# Uncharacterized protein (PPA2) in Canis lupus [F1PXU2]

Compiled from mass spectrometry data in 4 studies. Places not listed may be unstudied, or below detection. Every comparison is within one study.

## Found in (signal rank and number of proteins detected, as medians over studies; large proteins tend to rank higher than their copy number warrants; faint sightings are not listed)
- MDCK cells (Canis lupus familiaris with Influenza A virus): no. 590 of 1300 (1 study)
- SI-6 cells (Canis lupus familiaris with Influenza A virus): no. 640 of 1300 (1 study)
- endothelial colony-forming cells: no. 1900 of 7200 (1 study)

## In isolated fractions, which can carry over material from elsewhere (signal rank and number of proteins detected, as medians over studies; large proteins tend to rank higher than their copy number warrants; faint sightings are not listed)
- cecum, mucus: no. 660 of 2700 (1 study)
- distal colon, mucus: no. 830 of 3600 (1 study)
- proximal colon, mucus: no. 800 of 3200 (1 study)

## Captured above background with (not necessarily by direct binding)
- claudin 24 pull-down vs GFP alone, in anti-GFP pull-downs from MDCK-C7 cells expressing tagged human claudins or GFP: 2.9-fold (n=4)